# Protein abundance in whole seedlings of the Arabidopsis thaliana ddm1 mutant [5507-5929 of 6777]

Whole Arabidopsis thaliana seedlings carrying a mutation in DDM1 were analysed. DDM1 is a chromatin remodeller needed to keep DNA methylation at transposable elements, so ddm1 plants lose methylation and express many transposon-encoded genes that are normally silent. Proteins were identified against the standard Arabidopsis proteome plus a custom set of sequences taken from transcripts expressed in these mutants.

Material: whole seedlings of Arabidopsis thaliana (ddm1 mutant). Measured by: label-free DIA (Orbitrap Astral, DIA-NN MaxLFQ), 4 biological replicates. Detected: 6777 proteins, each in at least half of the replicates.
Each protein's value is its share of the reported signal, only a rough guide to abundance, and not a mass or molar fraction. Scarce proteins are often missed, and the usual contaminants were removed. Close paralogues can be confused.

gene	protein	share (ppm)
CAX1	Vacuolar cation/proton exchanger 1	1.5
At4g30620	Nucleoid-associated protein At4g30620, chloroplastic	1.5
COG8	Conserved oligomeric Golgi complex subunit 8	1.5
AAA1	Katanin p60 ATPase-containing subunit A1	1.5
MRH10.11	At5g44000	1.5
JAL32	Jacalin-related lectin 32	1.5
STP4	Sugar transport protein 4	1.5
DDR4	DDT domain-containing protein DDR4	1.5
COQ5	2-methoxy-6-polyprenyl-1,4-benzoquinol methylase, mitochondrial	1.5
RPC14	RNApolymerase 14 kDa subunit	1.5
At1g23390	F-box/kelch-repeat protein At1g23390	1.5
At2g04940	Phospholipid scramblase	1.5
XXT5	Probable xyloglucan 6-xylosyltransferase 5	1.5
B4	F3O9.7 protein	1.5
UNE12	Transcription factor UNE12	1.5
At3g23900	RNA recognition motif (RRM)-containing protein	1.5
UPF3	Regulator of nonsense transcripts UPF3	1.5
At1g36320	At1g36320/F7F23_4	1.5
NAS4	Probable nicotianamine synthase 4	1.5
PRA1B1	PRA1 family protein B1	1.5
GLP9	Germin-like protein subfamily 1 member 8	1.5
CSU2	Protein COP1 SUPPRESSOR 2	1.5
At1g14910	Putative clathrin assembly protein At1g14910	1.5
GET3C	ATPase GET3C	1.5
TOPP8	Serine/threonine-protein phosphatase PP1 isozyme 8	1.5
NUDT15	Nudix hydrolase 15, mitochondrial	1.5
PK3	non-specific serine/threonine protein kinase	1.5
TIM14-1	Mitochondrial import inner membrane translocase subunit TIM14-1	1.5
GID8	Protein GID8 homolog	1.5
RH30	DEAD-box ATP-dependent RNA helicase 30	1.5
At3g27180	At3g27180	1.5
BIA	Uncharacterized protein AT3g24100	1.4
At4g23860	PHD finger protein-like protein	1.4
T12C14_70	Heme binding protein	1.4
AGM2	Arabinogalactan O-methyltransferase 2	1.4
ATBET5	Trafficking protein particle complex subunit	1.4
At1g68185	Ubiquitin-like superfamily protein	1.4
ENT1	Equilibrative nucleotide transporter 1	1.4
ANL2	Homeobox-leucine zipper protein ANTHOCYANINLESS 2	1.4
At1g45150	Alpha-1,6-mannosyl-glycoprotein 2-beta-N-acetylglucosaminyltransferase	1.4
CAR8	Protein C2-DOMAIN ABA-RELATED 8	1.4
OSB2	Protein OSB2, chloroplastic	1.4
MWF20.9	AT5g43400/MWF20_9	1.4
IMPA3	Importin subunit alpha-3	1.4
PDR2	Probable manganese-transporting ATPase PDR2	1.4
PIN7	Auxin efflux carrier component 7	1.4
RRP6L2	Protein RRP6-like 2	1.4
IGMT3/IGMT2	Indole glucosinolate O-methyltransferase 3	1.4
At1g67320	Probable DNA primase large subunit	1.4
At1g04900	Protein arginine methyltransferase NDUFAF7	1.4
At4g27020	AT4g27020/F10M23_360	1.4
PA200	Proteasome activator subunit 4	1.4
MEE6.9	Gb|AAC33480.1	1.4
LPP3	Putative lipid phosphate phosphatase 3, chloroplastic	1.4
At4g33625	At4g33625	1.4
XTH8	Probable xyloglucan endotransglucosylase/hydrolase protein 8	1.4
3BETAHSD/D1	3beta-hydroxysteroid-dehydrogenase/decarboxylase isoform 1	1.4
BPL4	Putative RRM-containing protein	1.4
PER63	Peroxidase 63	1.4
EXPA17	Putative expansin-A17	1.4
ORLIKE	Protein ORANGE-LIKE, chloroplastic	1.4
At1g74320	Probable choline kinase 2	1.4
At1g79260	Peroxynitrite isomerase Rv2717c	1.4
CYP63	Peptidyl-prolyl cis-trans isomerase CYP63	1.4
At1g09490	At1g09490/F14J9_15	1.4
UBC23	Probable ubiquitin-conjugating enzyme E2 23	1.4
PCBER1	Phenylcoumaran benzylic ether reductase 1	1.3
PYM	Partner of Y14 and mago	1.3
CM2	Chorismate mutase 2	1.3
At1g73090	WD repeat protein	1.3
MUB3.19	Ribosomal protein L18e/L15 superfamily protein	1.3
At2g40430	Ribosome biogenesis protein NOP53	1.3
At2g43590	Endochitinase At2g43590	1.3
MXC9.20	At5g12240	1.3
At3g58470	Protein-lysine N-methyltransferase At3g58470	1.3
CRL	Chromophore lyase CRL, chloroplastic	1.3
PDL2	Pterin-4-alpha-carbinolamine dehydratase 2, mitochondrial	1.3
SDN3	Small RNA degrading nuclease 3	1.3
AAE1	Butanoate--CoA ligase AAE1	1.3
BRN2	RNA-binding protein BRN2	1.3
BGLU15	Beta-glucosidase 15	1.3
MNS2	Mannosyl-oligosaccharide 1,2-alpha-mannosidase MNS2	1.3
P4H10	Probable prolyl 4-hydroxylase 10	1.3
PLR1	Pyridoxal reductase, chloroplastic	1.3
COAE	Dephospho-CoA kinase	1.3
AUG4	AUGMIN subunit 4	1.3
DJC73	Chaperone DnaJ-domain superfamily protein	1.3
At4g11410	NAD(P)-binding Rossmann-fold superfamily protein	1.3
At2g28360	SIT4 phosphatase-associated family protein	1.3
At1g03760	Prefoldin chaperone subunit family protein	1.3
TRO	Protein TRAUCO	1.3
TRM61	tRNA (adenine(58)-N(1))-methyltransferase	1.3
At5g10740	Probable protein phosphatase 2C 69	1.3
CPSF160	Cleavage and polyadenylation specificity factor subunit 1	1.3
APT3	Adenine phosphoribosyltransferase 3	1.3
At1g02870	Nucleolar protein 16	1.3
EXLA2	Expansin-like A2	1.3
SAE1B-1/SAE1B-2	SUMO-activating enzyme subunit 1B-1	1.3
NUDT20	Nudix hydrolase 20, chloroplastic	1.3
RPAC43	DNA-directed RNA polymerases I and III subunit RPAC1	1.3
EPSIN3	Clathrin interactor EPSIN 3	1.3
CKL13	Casein kinase 1-like protein 13	1.3
At3g51350	Eukaryotic aspartyl protease family protein	1.3
PSA2	Protein PHOTOSYSTEM I ASSEMBLY 2, chloroplastic	1.3
At2g23090	Uncharacterized protein At2g23090	1.3
VPS37-1	Vacuolar protein-sorting-associated protein 37 homolog 1	1.3
GC4	Golgin candidate 4	1.3
SMU2	Suppressor of mec-8 and unc-52 protein homolog 2	1.3
At4g20150	Excitatory amino acid transporter	1.3
NPF2.10	Protein NRT1/ PTR FAMILY 2.10	1.2
PRP40C	Pre-mRNA-processing protein 40C	1.2
F28D10_40	non-specific serine/threonine protein kinase	1.2
T18N14.110	Pulmonary surfactant-associated protein B	1.2
At2g23540	GDSL esterase/lipase At2g23540	1.2
SRPP	Protein SEED AND ROOT HAIR PROTECTIVE PROTEIN	1.2
RH18	DEAD-box ATP-dependent RNA helicase 18	1.2
QSOX2	Sulfhydryl oxidase 2	1.2
CYP71B5	Cytochrome P450 71B5	1.2
DWF5	7-dehydrocholesterol reductase	1.2
At4g18070	At4g18070	1.2
ISTL4	Regulator of Vps4 activity in the MVB pathway protein	1.2
At1g32360	Zinc finger CCCH domain-containing protein 12	1.2
PRP8A	Pre-mRNA-processing-splicing factor 8A	1.2
PBL17	Probable serine/threonine-protein kinase PBL17	1.2
PTEN2B	Phosphatidylinositol 3,4,5-trisphosphate 3-phosphatase and protein-tyrosine-phosphatase PTEN2B	1.2
OSB4	Protein OSB4, chloroplastic	1.2
CK1	Probable choline kinase 1	1.2
NCER2	Neutral ceramidase 2	1.2
CTU2	Cytoplasmic tRNA 2-thiolation protein 2	1.2
CMAL	AT5g10910/T30N20_180	1.2
At1g62600	Flavin-containing monooxygenase FMO GS-OX-like 4	1.2
MUA2.19	Kinase superfamily with octicosapeptide/Phox/Bem1p domain-containing protein	1.2
JAR1	Jasmonoyl--L-amino acid synthetase JAR1	1.2
MFC19.17	RNI-like superfamily protein	1.2
T16O11.15	At3g08910	1.2
At1g19430	Probable methyltransferase PMT28	1.2
SK2	Shikimate kinase 2, chloroplastic	1.2
SYN4	Sister chromatid cohesion 1 protein 4	1.2
SKIP16	F-box protein SKIP16	1.2
KPHMT2	3-methyl-2-oxobutanoate hydroxymethyltransferase 2, mitochondrial	1.2
CTPS3	CTP synthase	1.2
At1g16700	NADH dehydrogenase [ubiquinone] iron-sulfur protein 8-B, mitochondrial	1.2
MCTP6	Multiple C2 domain and transmembrane region protein 6	1.2
MAP70.2	Microtubule-associated protein 70-2	1.2
PRP38	Pre-mRNA-splicing factor 38	1.2
CKL3	Casein kinase 1-like protein 3	1.2
At1g07470	At1g07470/F22G5_13	1.1
YUP8H12R.31	Biogenesis of lysosome-related organelles complex 1 subunit 7	1.1
MTI20.11	At5g57860	1.1
CRTISO	Prolycopene isomerase, chloroplastic	1.1
At3g24080	KRR1 family protein	1.1
At2g12190	Cytochrome P450 superfamily protein	1.1
At4g16380	Heavy metal transport/detoxification superfamily protein	1.1
At1g28140	F3H9.20 protein	1.1
APL3	Glucose-1-phosphate adenylyltransferase large subunit 3, chloroplastic	1.1
URE	Urease	1.1
At2g20550	At2g20550	1.1
TAF5	Transcription initiation factor TFIID subunit 5	1.1
At1g53900	Translation initiation factor eIF2B subunit alpha	1.1
DRM1	Dormancy-associated protein 1	1.1
LUC7B	AT5g17440/K3M16_10	1.1
At3g01660	At3g01660	1.1
EXPA9	Expansin-A9	1.1
At2g45250	Integral membrane hemolysin-III-like protein	1.1
MZA15.26	At5g46840	1.1
G6PD3	Glucose-6-phosphate 1-dehydrogenase 3, chloroplastic	1.1
AMSH3	AMSH-like ubiquitin thioesterase 3	1.1
At5g61910	DCD (Development and Cell Death) domain protein	1.1
WDR26	WD repeat-containing protein 26 homolog	1.1
At1g29220	Transcriptional regulator family protein	1.1
UGT76C1	UDP-glycosyltransferase 76C1	1.1
RABG3C	Ras-related protein RABG3c	1.1
ACLA-2	ATP-citrate synthase alpha chain protein 2	1.1
BAM9	Inactive beta-amylase 9	1.1
KOC1	Protein KINASE OF THE OUTER CHLOROPLAST MEMBRANE 1	1.1
At5g44600	S-adenosyl-L-methionine-dependent methyltransferases superfamily protein	1.1
At4g00165	Putative lipid-binding protein At4g00165	1.1
TRM10	tRNA (guanine(9)-N(1))-methyltransferase	1.1
KIN11	SNF1-related protein kinase catalytic subunit alpha KIN11	1.1
At4g25580	At4g25580/M7J2_50	1.1
CPSF100	Cleavage and polyadenylation specificity factor subunit 2	1.1
At2g01410	NHL domain-containing protein	1.1
At1g07990	At1g07990/T6D22_5	1.1
WAT1	Protein WALLS ARE THIN 1	1.1
NPF8.1	Protein NRT1/ PTR FAMILY 8.1	1.1
LUX	Transcription factor LUX	1.1
AHL25	AT-hook motif nuclear-localized protein 25	1.1
At3g12760	Defective in cullin neddylation protein	1.1
DHS	Deoxyhypusine synthase	1.1
EXPA13	Expansin-A13	1.1
NPY5	Phototropic-responsive NPH3 family protein NPY5	1.1
CALS9	Callose synthase 9	1
DL3040W	protein-histidine N-methyltransferase	1
At5g62290	Chloride conductance regulatory protein ICln	1
VPS18	Vacuolar sorting protein 18	1
SCPL45	Serine carboxypeptidase-like 45	1
EMB2421	FAD/NAD(P)-binding oxidoreductase family protein	1
At4g23330	BLOC-1-related complex subunit 6 C-terminal helix domain-containing protein	1
ADF1	Actin-depolymerizing factor 1	1
ABCG35	ABC transporter G family member 35	1
At1g05150	Uncharacterized TPR repeat-containing protein At1g05150	1
T8M16_80	AT3g56750/T8M16_80	1
REM4.2	Remorin 4.2	1
At2g19490	DNA repair protein recA homolog 3, mitochondrial	1
At2g04570	GDSL esterase/lipase At2g04570	1
BGAL3	Beta-galactosidase 3	1
GAUT4	Probable galacturonosyltransferase 4	1
SWA2	Protein SLOW WALKER 2	1
CESA3	Cellulose synthase A catalytic subunit 3 [UDP-forming]	1
SMT3	24-methylenesterol C-methyltransferase 3	1
PGR3	Pentatricopeptide repeat-containing protein At4g31850, chloroplastic	1
DBR4	Double-stranded RNA-binding protein 4	1
BIM2	Transcription factor BIM2	1
PP7	Serine/threonine-protein phosphatase 7	1
EAP3	Protein ENDOPLASMIC RETICULUM-ARRESTED PEN3	1
At1g73390	At1g73390	1
At3g15180	ARM repeat superfamily protein	1
At1g18610	F25I16.5 protein	1
At4g18740	Rho termination factor	1
At4g03020	LEC14B homolog	1
FLZ6	FCS-Like Zinc finger 6	1
OXR3	Similarity to unknown protein	1
DGAT3	Diacylglycerol O-acyltransferase 3	0.99
MRL7L	Thioredoxin-like fold domain-containing protein MRL7L, chloroplastic	0.99
At2g46630	Putative extensin	0.99
S-RBP11	Small RNA-binding protein 11, chloroplastic	0.99
PRMT6	Probable protein arginine N-methyltransferase 6	0.99
ATHD-1	Emb|CAB87702.1	0.99
At4g27120	DDRGK domain-containing protein 1	0.98
PLP3B	Thioredoxin domain-containing protein PLP3B	0.97
UPM1	S-adenosyl-L-methionine-dependent uroporphyrinogen III methyltransferase, chloroplastic	0.97
EXPA4	Expansin-A4	0.97
AT1TE52590__firstsense__AT1TE52590.5:831		0.96
At2g41250	Haloacid dehalogenase-like hydrolase (HAD) superfamily protein	0.96
bVPE	Vacuolar-processing enzyme beta-isozyme	0.96
MFS1	Major facilitator superfamily protein	0.96
GGH3	Probable gamma-glutamyl hydrolase 3	0.96
MQM1.23	Uncharacterized protein	0.95
ICP55	Intermediate cleaving peptidase 55, mitochondrial	0.95
FOLD1	Bifunctional protein FolD 1, mitochondrial	0.95
CYP89A2	Cytochrome P450 89A2	0.95
VPS25	Vacuolar protein sorting-associated protein 25	0.95
COG6	Conserved oligomeric Golgi complex subunit 6	0.94
KIN14J	Kinesin-like protein KIN-14J	0.94
ECH	Golgi apparatus membrane protein-like protein ECHIDNA	0.94
MS3	5-methyltetrahydropteroyltriglutamate--homocysteine methyltransferase 3, chloroplastic	0.94
HDA6	Histone deacetylase 6	0.94
At1g32780	Alcohol dehydrogenase-like 3	0.94
KPHMT1	3-methyl-2-oxobutanoate hydroxymethyltransferase 1, mitochondrial	0.93
RH28	DEAD-box ATP-dependent RNA helicase 28	0.93
MWD9.13	NF-kappa-B inhibitor-like protein	0.93
ARID4	AT-rich interactive domain-containing protein 4	0.93
NAT6	Nucleobase-ascorbate transporter 6	0.92
HAG3	Elongator complex protein 3	0.92
TPS14	S-(+)-linalool synthase, chloroplastic	0.92
At5g22100	Probable RNA 3'-terminal phosphate cyclase-like protein	0.91
DL4005W	Dynein light chain	0.91
CYP71B26	Cytochrome P450 71B26	0.91
SPK1	Guanine nucleotide exchange factor SPIKE 1	0.91
At4g12770	Auxilin-related protein 2	0.91
AT3G33084__longsense__AT3G33084.1:52:503		0.9
PXG4	Probable peroxygenase 4	0.9
RAPTOR1	Regulatory-associated protein of TOR 1	0.9
PRP18A	Pre-mRNA-splicing factor 18	0.89
HMA1	Probable cadmium/zinc-transporting ATPase HMA1, chloroplastic	0.89
MCM7	DNA replication licensing factor MCM7	0.89
MJB21.14	Leucine carboxyl methyltransferase	0.89
SBT3.5	Subtilisin-like protease SBT3.5	0.89
LCB1	Long chain base biosynthesis protein 1	0.89
ASMT	Acetylserotonin O-methyltransferase	0.88
DCP2	mRNA-decapping enzyme subunit 2	0.88
PP2A5	Serine/threonine-protein phosphatase PP2A-5 catalytic subunit	0.88
VAD1	Protein VASCULAR ASSOCIATED DEATH 1, chloroplastic	0.88
MO2	Monooxygenase 2	0.87
GPX5	Probable glutathione peroxidase 5	0.87
PEARLI4	PEARLI 4 protein	0.87
T22N19_120	At5g13470	0.87
At1g20770	Vacuolar ATPase assembly protein VMA22	0.87
At2g37050	Leucine-rich repeat protein kinase family protein	0.86
STY17	Serine/threonine-protein kinase STY17	0.86
SKS9	Putative pectinesterase	0.86
SYP21	Syntaxin-21	0.86
TMN3	Transmembrane 9 superfamily member 3	0.86
At5g27430	Signal peptidase complex subunit 3B	0.85
TRS130	Trafficking protein particle complex II-specific subunit 130 homolog	0.85
At3g47120	Zinc finger CCCH domain-containing protein 42	0.85
At5g26110	non-specific serine/threonine protein kinase	0.84
TMN8	Transmembrane 9 superfamily member 8	0.84
NDA1	Internal alternative NAD(P)H-ubiquinone oxidoreductase A1, mitochondrial	0.84
UEV1B	Ubiquitin-conjugating enzyme E2 variant 1B	0.84
AKRP	Ankyrin repeat domain-containing protein, chloroplastic	0.83
HIR2	Hypersensitive-induced response protein 2	0.83
PNSB4	Photosynthetic NDH subunit of subcomplex B 4, chloroplastic	0.83
ENF2	At1g31410	0.83
MGO3.1	Uncharacterized protein	0.83
MYN8.5	LOW protein: zinc finger CCCH domain protein	0.83
TAF15	Transcription initiation factor TFIID subunit 15	0.83
At1g27100	Actin cross-linking protein	0.83
At2g20950	Phospholipase-like protein (PEARLI 4) family protein	0.82
At4g10000	Thioredoxin family protein	0.82
At3g12010	C18orf8	0.82
At1g75140	Uncharacterized membrane protein At1g75140	0.81
At3g52120	SURP and G-patch domain-containing protein 1-like protein	0.81
At4g20330	Transcription initiation factor IIE subunit beta	0.81
BGLU8	Beta-glucosidase 8	0.81
At4g28400	Probable protein phosphatase 2C 58	0.81
CRK3	Cysteine-rich receptor-like protein kinase 3	0.81
At2g19780	Cell wall hydroxyproline-rich glycoprotein	0.81
TRAPPC2	SNARE-like superfamily protein	0.81
At5g18430	GDSL esterase/lipase At5g18430	0.81
PAE6	Pectin acetylesterase 6	0.81
NTP8	Nucleotidyltransferase	0.8
At3g01060	Lysine-tRNA ligase	0.8
At5g28040	Probable transcription factor At5g28040	0.8
BZR2	Protein BRASSINAZOLE-RESISTANT 2	0.8
PME41	Probable pectinesterase/pectinesterase inhibitor 41	0.8
TMN7	Transmembrane 9 superfamily member 7	0.8
GNAT9	GCN5-related N-acetyltransferase 9	0.8
APC1	Calcium-dependent mitochondrial ATP-magnesium/phosphate carrier protein 1	0.8
SHM7	Serine hydroxymethyltransferase 7	0.8
At1g14310	F14L17.7 protein	0.8
At2g32500	At2g32500	0.79
F26K9_250	Plant invertase/pectin methylesterase inhibitor superfamily protein	0.79
RABE1E	Ras-related protein RABE1e	0.78
DJ1C	Protein DJ-1 homolog C	0.78
At5g13140	Pollen Ole e 1 allergen and extensin family protein	0.78
DL3755W	AT4g15420/dl3755w	0.78
PUB41	U-box domain-containing protein 41	0.78
At5g14460	tRNA pseudouridine(55) synthase	0.77
At3g55600	At3g55600	0.77
ELM1	Mitochondrial fission protein ELM1	0.77
At3g05180	GDSL esterase/lipase At3g05180	0.77
MZN1.18	HSP20-like chaperones superfamily protein	0.77
At3g63550	Putative RING-type E3 ubiquitin transferase C3H69	0.77
BXL5	Probable beta-D-xylosidase 5	0.77
AT1TE66380.B__longsense__AT1TE66380.B.2:		0.77
GAUT11	Hexosyltransferase GAUT11	0.76
PME61	Probable pectinesterase/pectinesterase inhibitor 61	0.76
FLXL1	Protein FLX-like 1	0.75
VPS2.3	Vacuolar protein sorting-associated protein 2 homolog 3	0.75
OSCA1	Hyperosmolality-gated Ca2+ permeable channel 1.1	0.75
UGT87A1	UDP-glycosyltransferase 87A1	0.75
BSK6	Serine/threonine-protein kinase BSK6	0.75
CDA6	Cytidine deaminase 6	0.75
At2g39270	Probable adenylate kinase 6, chloroplastic	0.75
TSB2	Tryptophan synthase beta chain 2, chloroplastic	0.75
ATJ16	Chaperone protein dnaJ 16	0.74
DDB1B	DNA damage-binding protein 1b	0.73
CYP57	Peptidyl-prolyl cis-trans isomerase CYP57	0.73
At1g61690	At1g61690	0.73
CYP21-2	Peptidyl-prolyl cis-trans isomerase CYP21-2	0.73
IMP1B	Mitochondrial ATP-independent inner membrane protease subunit 2	0.73
At5g02590	Tetratricopeptide repeat (TPR)-like superfamily protein	0.72
RAF11	non-specific serine/threonine protein kinase	0.72
ASY2	Meiosis-specific protein ASY2	0.72
AT5TE43315.A__longsense__AT5TE43315.A.1:		0.72
T21F11.5	Small ribosomal subunit protein uS15c	0.72
NOT2A	NOT2 / NOT3 / NOT5 family	0.72
At5g20970	HSP20-like chaperones superfamily protein	0.71
MAC12.6	U5 small nuclear ribonucleoprotein TSSC4	0.71
NOT11	CCR4-NOT transcription complex subunit 11	0.71
MBD2	Methyl-CpG-binding domain-containing protein 2	0.71
RANBPM	Ran-binding protein M homolog	0.7
PHT1-1	Inorganic phosphate transporter 1-1	0.7
MINE1	Cell division topological specificity factor homolog, chloroplastic	0.7
At3g03560	Uncharacterized protein	0.7
At4g34412	At4g34412	0.7
RER2	Protein RETICULATA-RELATED 2, chloroplastic	0.7
HCF107	Protein high chlorophyll fluorescent 107	0.7
At3g13230	At3g13230	0.7
SSL11	Protein STRICTOSIDINE SYNTHASE-LIKE 11	0.69
LIP1P	Lipoyl synthase, chloroplastic	0.69
At2g40313	Autophagy-like protein	0.69
MES9	Methylesterase 9	0.69
At5g53310	AT5g53310/K19E1_11	0.69
PCR8	Protein PLANT CADMIUM RESISTANCE 8	0.69
CYTC-2	Cytochrome c-2	0.69
MIK19.5	Uncharacterized protein	0.69
GPT1	Glucose-6-phosphate/phosphate translocator 1, chloroplastic	0.69
BZIP68	bZIP transcription factor 68	0.68
At5g22140	FAD/NAD(P)-binding oxidoreductase family protein	0.68
At3g10250	AT3G10250 protein	0.68
MUB3	Membrane-anchored ubiquitin-fold protein 3	0.68
UGT87A2	UDP-glycosyltransferase 87A2	0.68
ARGAH2	Arginase 2, chloroplastic/mitochondrial	0.67
RAP74	Transcription initiation factor IIF subunit alpha	0.67
ARR9	Two-component response regulator ARR9	0.67
At1g19690	At1g19690	0.67
JAL36	Jacalin-related lectin 36	0.67
GEBP	GLABROUS1 enhancer-binding protein	0.67
At1g24267	BZIP transcription factor, putative (DUF1664)	0.66
ALKBH1A	DNA N(6)-methyladenine demethylase ALKBH1A	0.66
At5g65490	Protein ecdysoneless homolog	0.66
IP5P3	Type IV inositol polyphosphate 5-phosphatase 3	0.66
LCMT1	Leucine carboxyl methyltransferase 1 homolog	0.66
IMK2	Probably inactive leucine-rich repeat receptor-like protein kinase IMK2	0.65
PPA4	Soluble inorganic pyrophosphatase 4	0.65
C/VIF1	Cell wall / vacuolar inhibitor of fructosidase 1	0.65
PAT24	Protein S-acyltransferase 24	0.65
CRS2B	Chloroplastic group IIB intron splicing facilitator CRS2-B, chloroplastic	0.65
At1g43900	Probable protein phosphatase 2C 11	0.65
RPA3A	Replication protein A 14 kDa subunit A	0.65
At3g50560	AT3g50560/T20E23_160	0.65
B3GALT12	Probable beta-1,3-galactosyltransferase 12	0.64
RPI2	Probable ribose-5-phosphate isomerase 2	0.64
MBD1	Methyl-CpG-binding domain-containing protein 1	0.64
ACL5	Thermospermine synthase ACAULIS5	0.64
PDCB2	PLASMODESMATA CALLOSE-BINDING PROTEIN 2	0.64
CCS1	Cytochrome c biogenesis protein CCS1, chloroplastic	0.64
AHL3	AT-hook motif nuclear-localized protein 3	0.63
TRAPPC4	Trafficking protein particle complex subunit	0.63
At5g10060	At5g10060	0.63
RBP47C	Polyadenylate-binding protein RBP47C	0.63
At5g45160	Protein ROOT HAIR DEFECTIVE 3 homolog 2	0.63
PHYB	Phytochrome B	0.63
ND5	NADH-ubiquinone oxidoreductase chain 5	0.63
KIN4A	Kinesin-like protein KIN-4A	0.62
At4g22530	S-adenosyl-L-methionine-dependent methyltransferases superfamily protein	0.62
CCB2	Protein COFACTOR ASSEMBLY OF COMPLEX C SUBUNIT B CCB2, chloroplastic	0.62
PEX22	Peroxisome biogenesis protein 22	0.62
At1g71170	Probable 3-hydroxyisobutyrate dehydrogenase-like 2, mitochondrial	0.62
At1g14820	AT1G14820 protein	0.62
At5g18500	Probable receptor-like protein kinase At5g18500	0.62